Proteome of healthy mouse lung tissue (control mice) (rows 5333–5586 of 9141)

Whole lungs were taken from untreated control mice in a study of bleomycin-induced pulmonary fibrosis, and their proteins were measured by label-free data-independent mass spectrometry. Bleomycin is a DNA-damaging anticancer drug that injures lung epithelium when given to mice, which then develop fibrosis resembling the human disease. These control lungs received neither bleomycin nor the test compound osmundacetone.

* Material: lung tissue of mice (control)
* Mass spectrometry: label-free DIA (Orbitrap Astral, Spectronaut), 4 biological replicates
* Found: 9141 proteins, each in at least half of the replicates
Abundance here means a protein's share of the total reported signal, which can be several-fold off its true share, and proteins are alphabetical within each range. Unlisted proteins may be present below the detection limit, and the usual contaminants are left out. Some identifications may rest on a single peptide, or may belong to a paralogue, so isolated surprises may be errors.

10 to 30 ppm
* A4galt (Lactosylceramide 4-alpha-galactosyltransferase)
* Abcf3 (ATP-binding cassette sub-family F member 3)
* Acbd6 (Acyl-CoA-binding domain-containing protein 6)
* Adap2 (Arf-GAP with dual PH domain-containing protein 2)
* Ak9 (Adenylate kinase 9)
* Amacr (Alpha-methylacyl-CoA racemase)
* Ankle2 (Ankyrin repeat and LEM domain-containing protein 2)
* Ankrd63 (Ankyrin repeat domain-containing protein 63)
* Ap5b1 (AP-5 complex subunit beta-1)
* Ap5z1 (AP-5 complex subunit zeta-1)
* Apba3 (Amyloid-beta A4 precursor protein-binding family A member 3)
* Arfgap1 (ADP-ribosylation factor GTPase-activating protein 1)
* Arhgap44 (Rho GTPase-activating protein 44)
* Arhgap5 (Rho GTPase-activating protein 5)
* Arid4a (AT-rich interactive domain-containing protein 4A)
* Armc6 (Armadillo repeat-containing protein 6)
* Arxes1 (Adipocyte-related X-chromosome expressed sequence 1)
* Atp2b2 (Plasma membrane calcium-transporting ATPase 2)
* Avl9 (Late secretory pathway protein AVL9 homolog)
* Axl (Tyrosine-protein kinase receptor UFO)
* B9d1 (B9 domain-containing protein 1)
* Bad (Bcl2-associated agonist of cell death)
* Bcar1 (Breast cancer anti-estrogen resistance protein 1)
* Bcar3 (Breast cancer anti-estrogen resistance protein 3 homolog)
* Brd3 (Bromodomain-containing protein 3)
* C1ra (Complement C1r-A subcomponent)
* Ca5b (Carbonic anhydrase 5B, mitochondrial)
* Calcoco1 (Calcium-binding and coiled-coil domain-containing protein 1)
* Cand2 (Cullin-associated NEDD8-dissociated protein 2)
* Cbfb (Core-binding factor subunit beta)
* Cblb (E3 ubiquitin-protein ligase CBL-B)
* Ccdc127 (Coiled-coil domain-containing protein 127)
* Ccdc186 (Coiled-coil domain-containing protein 186)
* Ccm2 (Cerebral cavernous malformations protein 2 homolog)
* Ccnh (Cyclin-H)
* Cd68 (Macrosialin)
* Cda (Cytidine deaminase)
* Cdan1 (Codanin-1)
* Cdc42se1 (CDC42 small effector protein 1)
* Cdk2 (Cyclin-dependent kinase 2)
* Cfp (Properdin)
* Chmp1b2 (Charged multivesicular body protein 1B2)
* Cimip2b (Ciliary microtubule inner protein 2B)
* Cldnd1 (Claudin domain-containing protein 1)
* Clpb (Mitochondrial disaggregase)
* Clptm1l (Lipid scramblase CLPTM1L)
* Cog6 (Conserved oligomeric Golgi complex subunit 6)
* Cops7b (COP9 signalosome complex subunit 7b)
* Coq10b (Coenzyme Q-binding protein COQ10 homolog B, mitochondrial)
* Coq3 (Ubiquinone biosynthesis O-methyltransferase, mitochondrial)
* Crebbp (Histone lysine acetyltransferase CREBBP)
* Crtc2 (CREB-regulated transcription coactivator 2)
* Cstpp1 (Centriolar satellite-associated tubulin polyglutamylase complex regulator 1)
* Ctnnbip1 (Beta-catenin-interacting protein 1)
* Cul7 (Cullin-7)
* Cwf19l1 (CWF19-like protein 1)
* Cyfip2 (Cytoplasmic FMR1-interacting protein 2)
* Cyp1a1 (Cytochrome P450 1A1)
* Daglb (Diacylglycerol lipase-beta)
* Dcaf5 (DDB1- and CUL4-associated factor 5)
* Dcun1d5 (DCN1-like protein 5)
* Ddhd1 (Phospholipase DDHD1)
* Ddhd2 (Triacylglycerol hydrolase DDHD2)
* Dennd1a (DENN domain-containing protein 1A)
* Derpc (Decreased expression in renal and prostate cancer protein)
* Dido1 (Death-inducer obliterator 1)
* Dlgap4 (Disks large-associated protein 4)
* Dnah17 (Dynein axonemal heavy chain 17)
* Dok1 (Docking protein 1)
* Eef2k (Eukaryotic elongation factor 2 kinase)
* Ehbp1l1 (EH domain-binding protein 1-like protein 1)
* Eif2ak2 (Interferon-induced, double-stranded RNA-activated protein kinase)
* Elac2 (Zinc phosphodiesterase ELAC protein 2)
* Elp4 (Elongator complex protein 4)
* Epc2 (Enhancer of polycomb homolog 2)
* Ephb4 (Ephrin type-B receptor 4)
* Epm2aip1 (EPM2A-interacting protein 1)
* Erg28 (Ergosterol biosynthetic protein 28 homolog)
* Evi5 (Ecotropic viral integration site 5 protein)
* Exog (Nuclease EXOG, mitochondrial)
* Fgfr1op2 (FGFR1 oncogene partner 2 homolog)
* Fhl3 (Four and a half LIM domains protein 3)
* Fibp (Acidic fibroblast growth factor intracellular-binding protein)
* Fndc3a (Fibronectin type-III domain-containing protein 3A)
* Focad (Focadhesin)
* Fry (Protein furry homolog)
* Ganc (Neutral alpha-glucosidase C)
* Gfra2 (GDNF family receptor alpha-2)
* Gga2 (ADP-ribosylation factor-binding protein GGA2)
* Ggh (Gamma-glutamyl hydrolase)
* Gnaz (Guanine nucleotide-binding protein G(z) subunit alpha)
* Gnl3 (Guanine nucleotide-binding protein-like 3)
* Golga4 (Golgin subfamily A member 4)
* Gpat3 (Glycerol-3-phosphate acyltransferase 3)
* Gtf3c2 (General transcription factor 3C polypeptide 2)
* Gzma (Granzyme A)
* Hacd2 (Very-long-chain (3R)-3-hydroxyacyl-CoA dehydratase 2)
* Hemk2 (Methyltransferase HEMK2)
* Hmgcs1 (Hydroxymethylglutaryl-CoA synthase, cytoplasmic)
* Ift70b (Intraflagellar transport protein 70B)
* Ift88 (Intraflagellar transport protein 88 homolog)
* Ighv3-6 (Ig heavy chain V region 3-6)
* Irag1 (Inositol 1,4,5-triphosphate receptor associated 1)
* Isy1 (Pre-mRNA-splicing factor ISY1 homolog)
* Itfg2 (KICSTOR complex protein ITFG2)
* Kctd21 (BTB/POZ domain-containing protein KCTD21)
* Khdrbs3 (KH domain-containing, RNA-binding, signal transduction-associated protein 3)
* Kiaa0513 (Uncharacterized protein KIAA0513)
* Kiaa1671 (Uncharacterized protein KIAA1671)
* Kifap3 (Kinesin-associated protein 3)
* Kirrel1 (Kin of IRRE-like protein 1)
* Ksr1 (Kinase suppressor of Ras 1)
* Lama1 (Laminin subunit alpha-1)
* Las1l (Ribosomal biogenesis protein LAS1L)
* Lig3 (DNA ligase 3)
* Limd2 (LIM domain-containing protein 2)
* Loxl4 (Lysyl oxidase homolog 4)
* Lrrc32 (Transforming growth factor beta activator LRRC32)
* Lyplal1 (Lysophospholipase-like protein 1)
* Lyst (Lysosomal-trafficking regulator)
* Mad2l1 (Mitotic spindle assembly checkpoint protein MAD2A)
* Maged1 (Melanoma-associated antigen D1)
* Mea1 (Male-enhanced antigen 1)
* Meak7 (MTOR-associated protein MEAK7)
* Med23 (Mediator of RNA polymerase II transcription subunit 23)
* Mertk (Tyrosine-protein kinase Mer)
* Mfsd6 (Major facilitator superfamily domain-containing protein 6)
* Mmgt1 (ER membrane protein complex subunit 5)
* Mrgprf (Mas-related G-protein coupled receptor member F)
* Mrpl11 (Large ribosomal subunit protein uL11m)
* Mrpl13 (Large ribosomal subunit protein uL13m)
* Mrpl23 (Large ribosomal subunit protein uL23m)
* Mrpl37 (Large ribosomal subunit protein mL37)
* Mrpl44 (Large ribosomal subunit protein mL44)
* Mrpl46 (Large ribosomal subunit protein mL46)
* Mrps17 (Small ribosomal subunit protein uS17m)
* Mrps30 (Large ribosomal subunit protein mL65)
* Mrps35 (Small ribosomal subunit protein mS35)
* Mrrf (Ribosome-recycling factor, mitochondrial)
* Msln (Mesothelin)
* Msrb2 (Methionine-R-sulfoxide reductase B2, mitochondrial)
* mt-Co3 (Cytochrome c oxidase subunit 3)
* Mtcl2 (Microtubule cross-linking factor 2)
* Mthfr (Methylenetetrahydrofolate reductase (NADPH))
* Mtnd5 (NADH-ubiquinone oxidoreductase chain 5)
* Mtpap (Poly(A) RNA polymerase, mitochondrial)
* Mtres1 (Mitochondrial transcription rescue factor 1)
* Mturn (Maturin)
* Nabp2 (SOSS complex subunit B1)
* Napepld (N-acyl-phosphatidylethanolamine-hydrolyzing phospholipase D)
* Ncdn (Neurochondrin)
* Neu1 (Sialidase-1)
* Nhej1 (Non-homologous end-joining factor 1)
* Nop9 (Nucleolar protein 9)
* Notch3 (Neurogenic locus notch homolog protein 3)
* Nubpl (Iron-sulfur cluster transfer protein NUBPL)
* Ostm1 (Osteopetrosis-associated transmembrane protein 1)
* Otud6b (Deubiquitinase OTUD6B)
* Otulinl (Inactive ubiquitin thioesterase OTULINL)
* P10404 (MLV-related proviral Env polyprotein)
* P33monox (Putative monooxygenase p33MONOX)
* Pam16 (Mitochondrial import inner membrane translocase subunit TIM16)
* Parg (Poly(ADP-ribose) glycohydrolase)
* Pars2 (Probable proline--tRNA ligase, mitochondrial)
* Pcdhga4 (Protocadherin gamma-A4)
* Pcp4l1 (Purkinje cell protein 4-like protein 1)
* Pde8a (High affinity cAMP-specific and IBMX-insensitive 3',5'-cyclic phosphodiesterase 8A)
* Phax (Phosphorylated adapter RNA export protein)
* Phykpl (5-phosphohydroxy-L-lysine phospho-lyase)
* Plac9 (Placenta-specific protein 9)
* Plau (Urokinase-type plasminogen activator)
* Plin2 (Perilipin-2)
* Plpp6 (Polyisoprenoid diphosphate/phosphate phosphohydrolase PLPP6)
* Pnpla6 (Patatin-like phospholipase domain-containing protein 6)
* Polr2d (DNA-directed RNA polymerase II subunit RPB4)
* Polr3g (DNA-directed RNA polymerase III subunit RPC7)
* Ppif (Peptidyl-prolyl cis-trans isomerase F, mitochondrial)
* Ppwd1 (Peptidylprolyl isomerase domain and WD repeat-containing protein 1)
* Prkg2 (cGMP-dependent protein kinase 2)
* Ptprd (Receptor-type tyrosine-protein phosphatase delta)
* Ptrhd1 (Putative peptidyl-tRNA hydrolase PTRHD1)
* Pum1 (Pumilio homolog 1)
* Q8C5K5 (Uncharacterized protein CXorf38 homolog)
* Q91WE4 (UPF0729 protein C18orf32 homolog)
* Qrich1 (Transcriptional regulator QRICH1)
* Rab11fip5 (Rab11 family-interacting protein 5)
* Rdh13 (Retinol dehydrogenase 13)
* Retnlg (Resistin-like gamma)
* Retsat (All-trans-retinol 13,14-reductase)
* Rftn1 (Raftlin)
* Rgs3 (Regulator of G-protein signaling 3)
* Rhbdf2 (Inactive rhomboid protein 2)
* Rnf14 (E3 ubiquitin-protein ligase RNF14)
* Rnf40 (E3 ubiquitin-protein ligase BRE1B)
* Rogdi (Protein rogdi homolog)
* Rufy3 (Protein RUFY3)
* S100b (Protein S100-B)
* Sco2 (Protein SCO2 homolog, mitochondrial)
* Secisbp2l (Selenocysteine insertion sequence-binding protein 2-like)
* Selenop (Selenoprotein P)
* Senp3 (Sentrin-specific protease 3)
* Sh3d19 (SH3 domain-containing protein 19)
* Sipa1l2 (Signal-induced proliferation-associated 1-like protein 2)
* Slc25a36 (Solute carrier family 25 member 36)
* Slc35f6 (Solute carrier family 35 member F6)
* Slc39a6 (Zinc transporter ZIP6)
* Smad3 (Mothers against decapentaplegic homolog 3)
* Smarcd3 (SWI/SNF-related matrix-associated actin-dependent regulator of chromatin subfamily D member 3)
* Smyd5 (Protein-lysine N-trimethyltransferase SMYD5)
* Snrk (SNF-related serine/threonine-protein kinase)
* Snx24 (Sorting nexin-24)
* Snx7 (Sorting nexin-7)
* Spg11 (Spatacsin)
* Srpk2 (SRSF protein kinase 2)
* Ssu72 (RNA polymerase II subunit A C-terminal domain phosphatase SSU72)
* Stard3nl (STARD3 N-terminal-like protein)
* Stx2 (Syntaxin-2)
* Svip (Small VCP/p97-interacting protein)
* Syf2 (Pre-mRNA-splicing factor SYF2)
* Synrg (Synergin gamma)
* Tcap (Telethonin)
* Tcp11l2 (T-complex protein 11-like protein 2)
* Tex2 (Testis-expressed protein 2)
* Them4 (Acyl-coenzyme A thioesterase THEM4)
* Thnsl1 (Threonine synthase-like 1)
* Thrsp (Thyroid hormone-inducible hepatic protein)
* Timm10 (Mitochondrial import inner membrane translocase subunit Tim10)
* Tmem38a (Trimeric intracellular cation channel type A)
* Tmem79 (Transmembrane protein 79)
* Tmem87b (Transmembrane protein 87B)
* Tmem97 (Sigma intracellular receptor 2)
* Trim11 (E3 ubiquitin-protein ligase TRIM11)
* Trim32 (E3 ubiquitin-protein ligase TRIM32)
* Trim42 (Tripartite motif-containing protein 42)
* Trpc6 (Short transient receptor potential channel 6)
* Trpv2 (Transient receptor potential cation channel subfamily V member 2)
* Tssc4 (U5 small nuclear ribonucleoprotein TSSC4)
* Ttf2 (Transcription termination factor 2)
* Ttl (Tubulin--tyrosine ligase)
* Ubap1 (Ubiquitin-associated protein 1)
* Ube2d1 (Ubiquitin-conjugating enzyme E2 D1)
* Ube2fb (NEDD8-conjugating enzyme UBE2F-B)
* Ucp2 (Dicarboxylate carrier UCP2)
* Usp13 (Ubiquitin carboxyl-terminal hydrolase 13)
* Vill (Villin-like protein)
* Vps37c (Vacuolar protein sorting-associated protein 37C)
* Vsig10 (V-set and immunoglobulin domain-containing protein 10)
* Wac (WW domain-containing adapter protein with coiled-coil)
* Wdr6 (tRNA (34-2'-O)-methyltransferase regulator WDR6)
* Yipf5 (Protein YIPF5)
* Yme1l1 (ATP-dependent zinc metalloprotease YME1L1)
* Ythdf3 (YTH domain-containing family protein 3)
* Zftraf1 (Zinc finger TRAF-type-containing protein 1)
* Znf207 (BUB3-interacting and GLEBS motif-containing protein ZNF207)